Cdc42ep1 Cdc42 effector protein 1, Rattus norvegicus

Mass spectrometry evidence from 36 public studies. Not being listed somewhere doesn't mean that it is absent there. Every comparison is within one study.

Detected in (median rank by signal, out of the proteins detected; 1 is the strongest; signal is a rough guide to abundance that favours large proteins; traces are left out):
* cerebellar white matter [rank 850 of 4900 (1 study)]
* cerebellum molecular layer [rank 920 of 5100 (1 study)]
* lung [rank 1500 of 5100 (3 studies, 1200 to 1600)]
* Sertoli cells [rank 1500 of 4400 (1 study)]
* bone marrow mesenchymal stromal cells [rank 2000 of 7300 (1 study)]
* glomerulus [rank 1900 of 6200 (1 study)]
* cardiac fibroblasts [rank 1400 of 2800 (1 study)]
* trigeminal ganglion [rank 1900 of 4800 (1 study)]
* atrial cardiomyocytes [rank 1800 of 4400 (1 study)]
* spinal cord [rank 2100 of 5500 (4 studies, 1600 to 4600)]
* astrocytes [rank 1800 of 3700 (1 study)]
* heart ventricle [rank 1400 of 2100 (1 study)]
* primitive heart tube [rank 2900 of 7100 (1 study)]
* lateral septum [rank 2100 of 3800 (1 study)]
* kidney [rank 3000 of 7600 (2 studies, 2000 to 4100)]
* heart [rank 2600 of 4600 (5 studies, 1200 to 3700)]
* brain [rank 2400 of 3900 (3 studies, 1700 to 2500)]
* left ventricle [rank 2900 of 5400 (1 study)]
* submandibular gland [rank 2800 of 4700 (1 study)]
* kidney tubules [rank 3200 of 5900 (1 study)]
* hippocampus [rank 3900 of 8500 (2 studies, 3800 to 3900)]
* liver [rank 3200 of 5900 (2 studies, 2800 to 3700)]
* right ventricle [rank 3200 of 5300 (1 study)]
* right atrium [rank 3400 of 5700 (1 study)]
* heart primordium [rank 3900 of 7200 (1 study)]
* left atrium [rank 3500 of 5600 (1 study)]
* cardiomyocytes [rank 3400 of 5500 (1 study)]
* frontal cortex [rank 3300 of 4800 (1 study)]

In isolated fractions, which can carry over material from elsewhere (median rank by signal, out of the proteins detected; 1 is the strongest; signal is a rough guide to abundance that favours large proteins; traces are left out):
* L6 myoblasts, membranes [rank 1000 of 6200 (1 study)]

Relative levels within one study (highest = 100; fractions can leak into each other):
* lung 100, kidney 26

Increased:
* neonatal rat ventricular myocytes in culture | Tbx18 transduction vs GFP transduction | 1.6-fold (n=5)

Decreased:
* hippocampus of 8.5-month-old male rats | NHE6 knockout vs wild type | 1.4-fold (n=7)
* membrane-enriched fraction of rat L6 myoblast cell line differentiated into myotubes | 3 days of differentiation vs undifferentiated myoblasts | 1.5-fold (n=3)
* membrane-enriched fraction of rat L6 myoblast cell line differentiated into myotubes | 7-day myotubes vs undifferentiated myoblasts | 2-fold (n=3)

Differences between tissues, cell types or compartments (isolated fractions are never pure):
* Rattus norvegicus | cardiac fibroblasts vs cardiomyocytes | 4.5-fold higher (n=3)
* Rattus norvegicus | kidney vs lung | 4.5-fold lower (n=8, technical repeats)
* Rattus norvegicus | tubules vs glomeruli, after ex vivo perifusion | 3.6-fold lower (n=3)
* Rattus norvegicus | lung vs kidney | 3.6-fold higher (n=4)

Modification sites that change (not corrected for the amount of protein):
* S121 phosphorylation (A1A5P0): differentiated rat L6 myotubes | hyperosmotic stress vs untreated | 5.2-fold lower (n=3)
* S209 and/or S212 phosphorylation (A1A5P0): differentiated rat L6 myotubes | hyperosmotic stress vs untreated | 2.5-fold lower (n=3)
* S298 phosphorylation (A1A5P0): differentiated rat L6 myotubes | DNP vs untreated | 2.2-fold lower (n=4)